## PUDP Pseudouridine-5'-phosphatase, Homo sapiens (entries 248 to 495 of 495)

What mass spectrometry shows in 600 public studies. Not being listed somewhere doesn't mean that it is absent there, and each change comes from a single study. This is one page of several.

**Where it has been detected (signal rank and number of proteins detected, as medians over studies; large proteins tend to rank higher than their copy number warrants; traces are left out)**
RKO cells | no. 3500 of 7000 (5 studies, 1700 to 5100)
blastocyst | no. 3200 of 5800 (1 study)
OCI-AML3 cells | no. 2800 of 4300 (1 study)
THP-1 cells (Homo sapiens with Semliki Forest virus) | no. 3000 of 4900 (1 study)
aortic valve | no. 2600 of 3800 (1 study)
prefrontal cortex | no. 3000 of 5100 (2 studies, 1100 to 4900)
SKM-1 cells | no. 3300 of 6000 (1 study)
iPSC-derived astrocytes (Homo sapiens with JC polyomavirus) | no. 3700 of 7600 (1 study)
A549-ACE2 cells (Homo sapiens with Severe acute respiratory syndrome coronavirus 2) | no. 3300 of 6000 (2 studies, 2800 to 3700)
A549 cells (Homo sapiens with Human adenovirus C serotype 5) | no. 3200 of 5600 (1 study)
dentate gyrus | no. 3000 of 4900 (1 study)
N/TERT keratinocytes | no. 2900 of 4700 (1 study)
KCNR cells | no. 4000 of 8700 (1 study)
brain | no. 3000 of 5100 (1 study)
rectal cancer | no. 2700 of 4000 (1 study)
OCI-Ly1 cells | no. 3800 of 7900 (1 study)
ES-2 cells | no. 3000 of 4800 (1 study)
pericytes (Homo sapiens with Human immunodeficiency virus 1 with Severe acute respiratory syndrome coronavirus 2) | no. 3500 of 6500 (1 study)
T-ALL cells | no. 3700 of 7500 (1 study)
PC-3 cells | no. 3700 of 7500 (5 studies, 2400 to 5100)
RS4;11 cells | no. 3300 of 5800 (1 study)
pluripotent stem cells | no. 3200 of 5600 (1 study)
SK-N-BE(2)-C cells | no. 3000 of 4700 (1 study)
HAP1 cells | no. 3600 of 7100 (9 studies, middle half 3400 to 3700)
pericytes (Homo sapiens with Severe acute respiratory syndrome coronavirus 2) | no. 3500 of 6500 (1 study)
induced pluripotent stem cells | no. 3800 of 7900 (11 studies, middle half 2800 to 4600)
prostate cancer cells | no. 4300 of 9600 (1 study)
HEK293T cells | no. 3700 of 7100 (17 studies, middle half 2500 to 4100)
melanoma | no. 3700 of 7400 (2 studies, 2600 to 4900)
monocyte-derived mature dendritic cells (Homo sapiens with Human alphaherpesvirus 1) | no. 2700 of 3900 (1 study)
tumor | no. 3400 of 6200 (1 study)
leukemic stem/progenitor cells | no. 3900 of 7800 (1 study)
MCF-7 cells | no. 3500 of 6400 (15 studies, middle half 2700 to 3800)
luminal progenitor cells | no. 3400 of 5800 (1 study)
HEK293 Flp-In cells | no. 4100 of 8400 (1 study)
IMR-90 cells | no. 3800 of 7500 (1 study)
CD4+ CAR-T cells | no. 3200 of 5100 (1 study)
HEK293T cells (Homo sapiens with Severe acute respiratory syndrome coronavirus 2) | no. 3200 of 5200 (1 study)
HFFF-TERT fibroblasts (Homo sapiens with human cytomegalovirus) | no. 3400 of 5800 (1 study)
bone marrow mesenchymal stromal cells | no. 3400 of 5800 (1 study)
endothelial cells | no. 2900 of 4300 (1 study)
BT-549 cells | no. 3700 of 7000 (3 studies, 3200 to 4500)
iPSC-derived midbrain progenitor cells | no. 3600 of 6700 (1 study)
K029A cells | no. 3600 of 6600 (1 study)
OPM-2 cells | no. 4000 of 8100 (1 study)
HT-29 cells | no. 4300 of 9100 (3 studies, 4200 to 4600)
A549-ACE2 cells | no. 3500 of 6000 (2 studies, 3200 to 3800)
umbilical vein endothelial cells | no. 3300 of 5400 (3 studies, 1900 to 3600)
iPSC-derived neural cells | no. 4200 of 8300 (1 study)
cultured cancer cells | no. 4200 of 8300 (1 study)
Huh7 cells (Homo sapiens with Severe acute respiratory syndrome coronavirus 2) | no. 3500 of 5900 (2 studies, 2700 to 4400)
NALM-6 cells | no. 4200 of 8100 (1 study)
temporal cortex | no. 3400 of 5300 (1 study)
iPSC-derived endothelial cells | no. 3800 of 6700 (1 study)
U-87 MG cells | no. 4100 of 7900 (2 studies, 3900 to 4400)
tumor pericytes | no. 3500 of 5600 (1 study)
DLD-1 cells | no. 4500 of 9300 (2 studies, 3500 to 5500)
2-cell embryo | no. 3700 of 6100 (1 study)
peripheral blood mononuclear cells | no. 3700 of 6100 (4 studies, 3500 to 3800)
embryoid bodies | no. 3200 of 4700 (1 study)
iPSC-derived astrocytes | no. 3700 of 6100 (2 studies, 3000 to 4300)
Huh7 cells (Homo sapiens with SARS coronavirus) | no. 3800 of 6500 (1 study)
A549 cells (Homo sapiens with Simian adenovirus Y25 with Severe acute respiratory syndrome coronavirus 2) | no. 3800 of 6400 (1 study)
22Rv1 cells | no. 3600 of 5800 (2 studies, 2700 to 4600)
LM3 cells | no. 3500 of 5300 (1 study)
HaCaT cells | no. 4600 of 9000 (2 studies, 4300 to 4800)
fibroblasts | no. 4000 of 7000 (2 studies, 3500 to 4600)
MRC-5 cells | no. 3700 of 5900 (1 study)
JHOC-5 cells | no. 4000 of 6900 (2 studies, 3400 to 4600)
U-937 cells | no. 3700 of 5800 (3 studies, 1600 to 4400)
SaOS-2 cells | no. 4000 of 7000 (1 study)
SW1990 cells | no. 4000 of 7000 (1 study)
NT2-D1 cells | no. 3400 of 5000 (1 study)
LS1034 cells | no. 4300 of 7900 (1 study)
MRC-5 cells (Homo sapiens with Simian adenovirus Y25 with Severe acute respiratory syndrome coronavirus 2) | no. 3800 of 5900 (1 study)
pancreatic neuroendocrine neoplasm | no. 4100 of 7000 (1 study)
pericytes | no. 3900 of 6500 (1 study)
SK-MEL-28 cells | no. 5100 of 11000 (1 study)
RC-K8 cells | no. 4400 of 7800 (1 study)
OVSAHO cells | no. 3500 of 5000 (1 study)
bone marrow mesenchymal stem cells | no. 4100 of 7100 (1 study)
HMC3 cells | no. 4500 of 8200 (1 study)
PSN1 cells | no. 4700 of 8900 (1 study)
WM239A cells | no. 4200 of 7200 (1 study)
mesangial cells | no. 4100 of 6800 (1 study)
fibroblasts (Homo sapiens with Human betaherpesvirus 5) | no. 4100 of 6900 (1 study)
renal proximal tubular epithelial cells (Homo sapiens with BK polyomavirus) | no. 4300 of 7500 (1 study)
SIG-M5 cells | no. 3800 of 5800 (1 study)
MM6 cells | no. 3800 of 5900 (1 study)
HFFF-TERT fibroblasts | no. 4100 of 6900 (2 studies, 3600 to 4700)
urothelial cells (Homo sapiens with BK polyomavirus) | no. 4400 of 7500 (1 study)
glioma stem cells | no. 4700 of 8500 (2 studies, 3800 to 5600)
HEL92.1.7 cells | no. 3900 of 5800 (1 study)
pancreatic islets | no. 4200 of 6900 (1 study)
renal proximal tubular epithelial cells | no. 4400 of 7500 (1 study)
KG-1 cells | no. 4000 of 6000 (1 study)
Hep3B2.1-7 cells | no. 4100 of 6600 (1 study)
LNCaP cells | no. 4500 of 7700 (2 studies, 3900 to 5000)
A549-ACE2 cells (Homo sapiens with Severe acute respiratory syndrome-related coronavirus) | no. 3900 of 5700 (1 study)
mobilized peripheral blood CD34+ cells | no. 4700 of 8300 (1 study)
PL-21 cells | no. 3900 of 5700 (1 study)
head and neck squamous cell carcinoma tumor | no. 4900 of 9200 (1 study)
trophectoderm-like cells | no. 4800 of 8600 (1 study)
LX-2 cells | no. 4400 of 7300 (2 studies, 4300 to 4600)
HFFF-TERT fibroblasts (Homo sapiens with Vaccinia virus) | no. 4300 of 6900 (2 studies, 3700 to 4900)
PEO1 cells | no. 4100 of 6300 (1 study)
kidney tubular epithelial cells | no. 5000 of 9200 (1 study)
urothelial cells | no. 4500 of 7500 (1 study)
KG-1a cells | no. 4000 of 6000 (1 study)
cancer cell lines | no. 4400 of 7300 (1 study)
A673 cells | no. 4100 of 6300 (1 study)
LS174T cells | no. 4000 of 6000 (1 study)
BJ-5ta cells | no. 4200 of 6400 (1 study)
skin fibroblasts | no. 4500 of 7300 (2 studies, 3400 to 5500)
Mono-Mac-6 cells | no. 4100 of 6000 (1 study)
transplanted colon organoids | no. 4300 of 6700 (1 study)
MEG-01 cells | no. 4500 of 7300 (2 studies, 4100 to 4900)
testis | no. 4000 of 5700 (1 study)
Huh7 cells (Homo sapiens with MERS coronavirus) | no. 4400 of 6900 (1 study)
mesenchymal stem cells | no. 4700 of 7500 (1 study)
LPS141 cells | no. 4400 of 6600 (1 study)
GP2d cells | no. 4300 of 6200 (1 study)
VCaP cells | no. 4600 of 7100 (1 study)
CD8+ CAR-T cells | no. 4300 of 6400 (1 study)
SNU-423 cells | no. 4400 of 6600 (1 study)
CD34+ hematopoietic stem/progenitor cells | no. 4600 of 7000 (1 study)
SW1463 cells | no. 5100 of 8600 (1 study)
OECM-1 cells | no. 4500 of 6700 (1 study)
cervical squamous cell carcinoma cells | no. 4400 of 6300 (1 study)
fibroblasts (Homo sapiens with Murine respirovirus) | no. 4700 of 7300 (1 study)
Flp-In 293 cells | no. 4800 of 7700 (1 study)
breast tumor | no. 4600 of 6700 (1 study)
OVCAR-8 cells | no. 4500 of 6600 (1 study)
pancreatic tumor | no. 5100 of 8200 (2 studies, 5000 to 5100)
EBC-1 cells | no. 4700 of 7100 (1 study)
THP-1 macrophages (Homo sapiens with Vaccinia virus) | no. 4800 of 7200 (1 study)
HFFF2 cells (Homo sapiens with Human betaherpesvirus 5) | no. 4700 of 6800 (1 study)
LS180 cells | no. 5900 of 11000 (1 study)
U2OS cells | no. 5400 of 8700 (3 studies, 3200 to 5900)
LM2 cells | no. 5000 of 7400 (1 study)
NCI-H1568 cells | no. 4900 of 7200 (1 study)
NCI-H929 cells | no. 5400 of 8500 (1 study)
T-REx-293 cells | no. 5600 of 8900 (1 study)
hippocampal graft (Homo sapiens with Mus musculus) | no. 5200 of 7600 (1 study)
gastric cancer cell lines | no. 5200 of 7500 (1 study)
KBM-7 cells | no. 5200 of 7500 (1 study)
TT cells | no. 5500 of 8100 (1 study)

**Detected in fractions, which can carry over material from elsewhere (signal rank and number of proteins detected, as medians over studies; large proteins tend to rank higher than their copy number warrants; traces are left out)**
HEK293F cells, cytosol | no. 460 of 2900 (1 study)
MDA-MB-231 cells, cytosol | no. 750 of 4200 (1 study)
Caco-2 cells, culture medium | no. 560 of 2000 (1 study)
LS1034 cells, culture medium | no. 1100 of 5700 (1 study)
HEK293F cells, microsomes | no. 950 of 3500 (1 study)

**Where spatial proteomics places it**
cytosol | HEK293 cells, SGBS adipocytes, A549 cells

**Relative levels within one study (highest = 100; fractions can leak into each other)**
soft tissue cancer cell lines 100, haematopoietic and lymphoid cancer cell lines 95, thyroid cancer cells 80, large intestine cancer cell lines 74, down to biliary tract cancer cell lines 31
HCC1954 cells 100, MCF7 cells 99, HCC70 cells 72, HCC1937 cells 66, down to HCC1187 cells 37
CAL-51 cells 100, MCF7 cells 53, MDA-MB-157 cells 52, HCC38 cells 42, down to BT-20 cells 29
SUM185PE cells 100, MDA-MB-231 cells 67, HCC1937 cells 62, MDA-MB-453 cells 51, down to HCC1599 cells 28
embryoid bodies 100, embryonic stem cells 73, foreskin fibroblasts 55
embryoid bodies 100, embryonic stem cells 50, foreskin fibroblasts 50
SET-2 cells 100, SD-1 cells 75, NB4 cells 56, SKM-1 cells 56, down to EOL-1 cells 7
PEER cells 100, HPB-ALL cells 87, MN-60 cells 79, DND-41 cells 77, down to COG-LL-317 cells 24
RPE1 cells 100, HCT116 cells 59, HEK293T cells 37, U2OS cells 13
Huh7 cells 100, PLC/PRF/5 cells 95, HLE cells 68, HLF cells 59, down to PH5CH hepatocytes 9
MCF7 cells 100, A431 cells 94, K562 cells 85, BLM cells 80, down to LPS141 cells 38
pancreatic cancer cell lines culture medium 100, cancer-associated fibroblasts culture medium 69, colorectal cancer cell lines culture medium 53, lung cancer cell lines culture medium 52
AsPC-1 cells 100, Panc 10.05 cells 98, MIA PaCa-2 cells 88, PANC-1 cells 52, down to HPAC cells 20
Huh7 cells 100, PLC/PRF/5 cells 95, HLE cells 68, HLF cells 59, down to PH5CH cells 9
NCI-H1975 cells culture medium 100, NCI-H1437 cells culture medium 67, NCI-H23 cells culture medium 19
fractions of neural stem cells: cytosol 100, whole 90, nucleus 23

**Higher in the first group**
adrenocortical tumour vs normal adrenal tissue — adrenal gland tissue from children — 1.9× (n=32)
SARS-CoV-2 infection (24 h) vs mock — human Calu-3 cells — 1.5× (n=3)
embryoid body differentiation vs undifferentiated stem cells — embryoid bodies differentiated from human H9 embryonic stem cells vs human H9 embryonic stem cells — 1.3× (n=3)
embryoid body differentiation vs undifferentiated stem cells — embryoid bodies differentiated from human HS980 embryonic stem cells vs human HS980 embryonic stem cells — 2× (n=3)
orthochromatic stage vs polychromatophilic stage — FACS-sorted erythroid cells from in vitro differentiation of human CD34+ hematopoietic stem and progenitor cells — 1.7× (n=4)
10-fold excess cysteine vs complete medium (24 h) — human HEK293T cells — 1.7× (n=4)
day 12 of HC3X differentiation vs day 0 undifferentiated — human induced pluripotent stem cells undergoing hepatogenic differentiation — 2.4× (n=4)
day 20 of HC3X differentiation vs day 0 undifferentiated — human induced pluripotent stem cells undergoing hepatogenic differentiation — 2.7× (n=4)
HNF4A DNA-binding domain deletion vs wild type, at day 16 — immature hepatocytes (day 16 of differentiation) derived from human embryonic stem cells — 2× (n=4)
Inflachromene (5 days) vs untreated — proliferative early-passage human IMR90 lung fibroblasts — 2.2× (n=3)
day 4 vs day 0 of neuronal differentiation — H9 human embryonic stem cells differentiating into induced neurons by NGN2 induction — 1.4× (n=2)
day 6 vs day 0 of neuronal differentiation — H9 human embryonic stem cells differentiating into induced neurons by NGN2 induction — 1.5× (n=2)
day 8 vs day 0 of neuronal differentiation — H9 human embryonic stem cells differentiating into induced neurons by NGN2 induction — 1.8× (n=2)
day 10 vs day 0 of neuronal differentiation — H9 human embryonic stem cells differentiating into induced neurons by NGN2 induction — 2.1× (n=2)
day 12 vs day 0 of neuronal differentiation — H9 human embryonic stem cells differentiating into induced neurons by NGN2 induction — 1.9× (n=2)
day 7 of neuronal induction vs undifferentiated iPSCs — human iPSC-derived cells carrying doxycycline-inducible NGN2, cultured feeder-free — 2.2× (n=3)
day 14 of neuronal induction vs undifferentiated iPSCs — human iPSC-derived cells carrying doxycycline-inducible NGN2, cultured feeder-free — 1.8× (n=3)
iPSC 201B7 vs parental dermal fibroblasts — human induced pluripotent stem cells 201B7 vs human dermal fibroblasts HDF1388 in culture — 1.5× (n=3)
day 60 vs day 5 of maturation, cTnC D65A mutant — human iPSC-derived cardiomyocytes — 2.3× (n=3)
day 17 of differentiation vs day 0 — human induced pluripotent stem cells differentiated into keratinocytes in culture — 2.4× (n=5)
day 7 of neuronal differentiation vs undifferentiated iPSCs — human KOLF2.1J iPSCs differentiated into neurons in culture — 1.6× (n=5)
day 10 of neuronal differentiation vs undifferentiated iPSCs — human KOLF2.1J iPSCs differentiated into neurons in culture — 3× (n=5)
day 14 of neuronal differentiation vs undifferentiated iPSCs — human KOLF2.1J iPSCs differentiated into neurons in culture — 3× (n=5)
day 21 of neuronal differentiation vs undifferentiated iPSCs — human KOLF2.1J iPSCs differentiated into neurons in culture — 2.9× (n=5)
day 28 of neuronal differentiation vs undifferentiated iPSCs — human KOLF2.1J iPSCs differentiated into neurons in culture — 2.2× (n=5)
10 nM R1881 vs ethanol vehicle — human LNCaP cells grown in charcoal-stripped serum medium — 1.9× (n=3)
day 15 of differentiation vs day 0, wild type — human LUHMES cells differentiated towards neurons in culture — 2.4× (n=3)
STARD7 shRNA knockdown vs control shRNA — human MCF7 breast cancer cells — 1.5× (n=3)
MDA-MB-231 triple-negative breast cancer cells vs non-tumorigenic MCF-10A cells — human MDA-MB-231 breast cancer cells vs human MCF-10A breast epithelial cells — 7.4× (n=9)
E14 (1 µM, 18 h) vs DMSO — human MM.1S multiple myeloma cells — 1.8× (n=4)
day 21 neural stem cells vs day 0 iPSCs — 3D neural stem cell spheroids derived from human SBAD2 iPSCs by neural induction vs human SBAD2 induced pluripotent stem cells — 1.8× (n=5)
5 uM brequinar (7 days) vs DMSO — human PaTu-8902 pancreatic cancer cells — 1.4× (n=3)
10 µM TBBPS vs DMSO (8 days) — in vitro differentiated human SGBS adipocytes — 1.6× (n=4)
heterozygous USP7 knockout vs wild type, undifferentiated — human SH-SY5Y neuroblastoma cells — 1.7× (n=3)
8 days vs 0 min of differentiation — human pluripotent stem cells differentiating into cerebral organoids — 1.3× (n=4)
early-onset Alzheimer's disease vs age-matched cognitively unimpaired younger controls — post-mortem middle temporal lobe grey matter from human donors — 2.5× (n=11)
TNF plus cycloheximide (4 h) vs before treatment — culture supernatant of human THP-1 cells — quantified only in 4 h (n=4)
TNF plus cycloheximide (24 h) vs before treatment — culture supernatant of human THP-1 cells — quantified only in 24 h (n=4)

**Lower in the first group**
term vs second trimester gestation — extracellular vesicles isolated from human amniotic fluid — 2× (n=6)
EBV infection (2 days) vs uninfected — primary B cells isolated from human peripheral blood and cultured — 1.4× (n=3)
EBV infection (4 days) vs uninfected — primary B cells isolated from human peripheral blood and cultured — 1.4× (n=3)
invasive carcinoma vs FOXJ1-negative epithelium — laser-microdissected epithelial cells from human fallopian tube lesions and high-grade serous carcinoma — 1.5× (n=6)
HSV-1 infection 36 h vs 0 h — human gingival fibroblasts cultured in vitro — 2.1× (n=3)
HSV-1 infection 48 h vs 0 h — human gingival fibroblasts cultured in vitro — 1.6× (n=3)
HSV-1 infection 72 h vs 0 h — human gingival fibroblasts cultured in vitro — 1.9× (n=3)
TM9SF2 knockdown vs non-targeting shRNA control — human H460 lung cancer cells — 2× (n=3)
HCMV infection (72 h) vs mock, in ZAP knockout cells — human HFF-1 foreskin fibroblasts — 2× (n=4)
MG132 (from 2 h after infection) vs no MG132, in vaccinia virus infection at 12 h — human HFFF-TERT fibroblasts — 1.5× (n=3)
MERS-CoV infection (24 h) vs mock — human Huh7 hepatoma cells — 1.5× (n=3)
HSV-1 (MOI 1, 5 days) vs mock infection — human iPSC-derived (KOLF2.1J) neurons differentiated for 21 days — 2.3× (n=3)
pitavastatin (24 h) vs DMSO, in BRAF-inhibitor resistant cells — human K029A melanoma cells — 1.4× (n=3)
chronic BRAF-inhibitor resistant vs parental, both DMSO-treated — human K029A melanoma cells — 30× (n=3)
imatinib-resistant ImR vs parental K562, both drug-free — human K562 chronic myeloid leukemia cells and their imatinib-resistant derivative ImR — 1.5× (n=4)
idiopathic pulmonary fibrosis vs control — lung tissue biopsies from adult patients — 1.6× (n=11)
squamous cell carcinoma vs adenocarcinoma — early-stage non-small cell lung cancer tumours — 1.3× (n=32)
large cell neuroendocrine carcinoma vs adenocarcinoma — early-stage non-small cell lung cancer tumours — 1.4× (n=10)
M1 macrophages vs monocytes — monocyte-derived myeloid cells from healthy human blood donors vs monocytes from healthy human blood donors — 3.2× (n=3)
M2 macrophages vs monocytes — monocyte-derived myeloid cells from healthy human blood donors vs monocytes from healthy human blood donors — 3.8× (n=3)
co-culture with neural progenitor cells vs spheroids alone — human MCF-7 breast cancer cells FACS-sorted from 3D spheroids — 2.3× (n=4)
IGF1 supplementation vs none, day 8 of differentiation — primary human myotubes differentiated in culture from skeletal muscle myoblasts in serum-free medium — 1.8× (n=4)
day 120 vs day 40 in hSYN1::dTomato+ neurons — hSYN1::dTomato-positive cells FACS-sorted from telencephalic organoids grown from human H9 dual reporter stem cells — 1.7× (n=3)
PRLX-93936 (500 nM, 10 h) vs DMSO — human PANC-1 pancreatic cancer cells — 1.6× (n=3)
FT671 vs DMSO, undifferentiated — human SH-SY5Y neuroblastoma cells — 1.6× (n=3)

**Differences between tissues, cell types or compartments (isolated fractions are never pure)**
nucleus vs cytosol, resting cells — Homo sapiens CD4+ T cells — 5.4× lower (n=3)
membrane/organelle fraction vs cytosol, resting cells — Homo sapiens CD4+ T cells — 3.7× lower (n=3)
isolated cerebral vessels vs bulk cortical tissue — cortical brain tissue of healthy adult humans — 6.7× lower (n=4)
cultured fibroblasts vs cultured keratinocytes — Homo sapiens — 4.1× higher (n=5)
FOXJ1-positive vs FOXJ1-negative epithelium — laser-microdissected epithelial cells from human fallopian tube lesions and high-grade serous carcinoma — 1.7× higher (n=25)
foreskin fibroblasts vs H9 embryonic stem cells — Homo sapiens — 1.3× lower (n=3)
nuclear fraction vs cytoplasmic fraction — Homo sapiens HEK293F cells — quantified only in cytoplasm input (n=4)
HepG2 cells vs PH5CH hepatocytes — Homo sapiens — 3.2× higher (n=3)
HLE cells vs PH5CH hepatocytes — Homo sapiens — 6.8× higher (n=3)
HUVECs vs iPSCs — Homo sapiens — 2.8× higher (n=3)
hiPS cells vs HEK293 cells, both carrying inducible KRAB-dCas9 — Homo sapiens — 24× higher (n=3)
nucleus vs whole cell input — human neural stem cells — 3.7× lower (n=4)
nucleus vs cytosol — human neural stem cells — 4.3× lower (n=4)
islets vs exocrine tissue, non-pregnant — Homo sapiens — 1.8× lower (n=6)
fibroblast-like synoviocytes vs mesenchymal stromal cells — Homo sapiens — 1.9× higher (n=5)

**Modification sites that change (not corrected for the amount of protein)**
K40 acetylation (Q08623): HDAC3 knockout with catalytically inactive HDAC3 vs wild type — human HAP1 cells — 2.1× lower (n=3)